Small molecules identified by MS/MS in Amycolatopsis culture extracts

Amycolatopsis is a genus of soil actinomycete bacteria known for producing antibiotics, including the glycopeptide vancomycin and the rifamycins. Extracts from several Amycolatopsis cultures were analysed by untargeted liquid chromatography–tandem mass spectrometry, and compounds were named by matching their fragment spectra to reference libraries. Such a list covers only compounds with library matches, so it is short and misses most core metabolites.

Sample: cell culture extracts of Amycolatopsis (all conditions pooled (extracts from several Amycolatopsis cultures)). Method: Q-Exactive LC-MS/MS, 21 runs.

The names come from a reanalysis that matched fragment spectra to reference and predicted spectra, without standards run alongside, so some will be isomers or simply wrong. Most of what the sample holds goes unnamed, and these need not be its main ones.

Lumichrome	found in 16 of 21 runs
cyclo(Tyr-Pro)	found in 14 of 21 runs
Cyclo(Trp-Pro)	found in 8 of 21 runs
Glycyl-phenylalanine	found in 7 of 21 runs
Tetrahydroharman-3-carboxylic acid	found in 6 of 21 runs
Tyrosyl-proline	found in 6 of 21 runs
5'-Methylthioinosine	found in 5 of 21 runs
N,N'-Diacetylcadaverine	found in 4 of 21 runs
Zeatin	found in 4 of 21 runs
N-Acetylphenylalanine	found in 2 of 21 runs
N-Acetyltryptophan	found in 2 of 21 runs
Thymidine	found in 2 of 21 runs

Cyclic dipeptides such as cyclo(Tyr-Pro) and cyclo(Trp-Pro), common secondary products of bacteria including actinomycetes, are among the most frequently identified compounds. Lumichrome, a breakdown product of riboflavin, is the most consistently detected compound. Some compounds, such as thymidine, may come partly from the growth medium and not only from the bacteria.